NOP53, Ribosome biogenesis protein NOP53, Saccharomyces cerevisiae

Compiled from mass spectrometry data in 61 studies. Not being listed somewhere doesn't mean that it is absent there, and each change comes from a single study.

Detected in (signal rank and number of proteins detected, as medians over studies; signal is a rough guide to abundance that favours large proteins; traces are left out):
cultured cells | #1300 of 3400 (54 studies, middle half 1000 to 1800)

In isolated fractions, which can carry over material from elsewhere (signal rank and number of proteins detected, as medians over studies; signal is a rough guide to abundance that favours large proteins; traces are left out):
cultured cells, 78,000 g pellet | #290 of 2800 (1 study)
cultured cells, chromatin | #380 of 4300 (2 studies, 250 to 510)
cultured cells, soluble fraction | #320 of 1800 (1 study)
cultured cells, crude membranes | #580 of 3500 (1 study)
cultured cells, ER membranes, Rtn1 immunoisolation | #480 of 1600 (1 study)
cultured cells, 24,000 g pellet | #750 of 3400 (1 study)
cultured cells, insoluble fraction | #810 of 3200 (1 study)
cultured cells, nucleus | #950 of 3400 (1 study)

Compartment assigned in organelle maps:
nucleus | yeast cells

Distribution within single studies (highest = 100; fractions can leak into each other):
fractions of cultured cells: ER membranes, Rtn1 immunoisolation 100, crude membranes 56, whole 29, carbonate-washed membranes 23
fractions of cultured cells: 30 kDa filter retentate 100, 50 kDa filter retentate 50, 100 kDa filter retentate 44
fractions of cultured cells: 78,000 g pellet 100, 24,000 g pellet 33, cytosol 29, 1,000 g pellet 25, down to 6,000 g pellet 12

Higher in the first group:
NatA knockout vs wild type, both grown on glycerol — BY4741 yeast cells — 1.6× (n=3)
Zeocin vs untreated, in wild-type cells — chromatin fraction of alpha-factor G1-arrested Saccharomyces cerevisiae cells — 1.4× (n=3)
oleate vs glucose as carbon source — whole cells of Saccharomyces cerevisiae strain BY4741 — 2.6× (n=4)

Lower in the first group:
tunicamycin (4 h) vs untreated — wild-type Saccharomyces cerevisiae cells grown in SCD medium — 2.8× (n=4)
tunicamycin (4 h) vs untreated, in rpn4 deletion cells — wild-type Saccharomyces cerevisiae cells grown in SCD medium — 1.7× (n=4)
42 °C for 60 min vs 25 °C, Hsf1-depleted Msn2/4-deleted cells — Saccharomyces cerevisiae cells — 1.7× (n=3)
37 °C for 60 min vs 25 °C, Hsf1-depleted Msn2/4-deleted cells — Saccharomyces cerevisiae cells — 1.6× (n=3)
42 °C for 30 min vs 25 °C, Hsf1-depleted Msn2/4-deleted cells — Saccharomyces cerevisiae anchor-away strain cells — 1.6× (n=3)
Hsf1 depletion with Msn2/Msn4 deletion vs control strain, at 42 °C for 30 min — Saccharomyces cerevisiae anchor-away strain cells — 1.7× (n=3)
8 mM DTT (2 h) vs untreated — whole-cell homogenate of Saccharomyces cerevisiae (strain SSY122) cells grown in SCD medium — 1.7× (n=3)
2 ug/ml tunicamycin (3 h) vs untreated — whole-cell homogenate of Saccharomyces cerevisiae (strain SSY122) cells grown in SCD medium — 1.9× (n=3)

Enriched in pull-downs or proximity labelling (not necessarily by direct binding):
telomeric DNA bait vs control DNA bait pull-down — pull-downs with DNA baits from soluble protein extracts of wild-type Saccharomyces cerevisiae cells — 3.1× (n=4)
telomeric DNA bait vs control DNA bait pull-down, both with RNase H and RNase A — pull-downs with DNA baits from soluble protein extracts of telomerase-negative (tlc1) Saccharomyces cerevisiae cells at senescence, incubated with RNase H and RNase A — 2.3× (n=3)
Prp43-TAP pull-down vs untagged control pull-down — TAP pull-downs from Saccharomyces cerevisiae BY4741 cells grown in YPD — 4.6× (n=4)

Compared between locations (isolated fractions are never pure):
Elo3-isolated ER membranes vs whole cell lysate — Saccharomyces cerevisiae cells expressing Elo3 bait grown in SCD complete medium — 2.5× lower (n=3)
Rtn1-isolated ER membranes vs whole cell lysate — Saccharomyces cerevisiae cells expressing Rtn1 bait grown in SCD complete medium — 2.5× lower (n=3)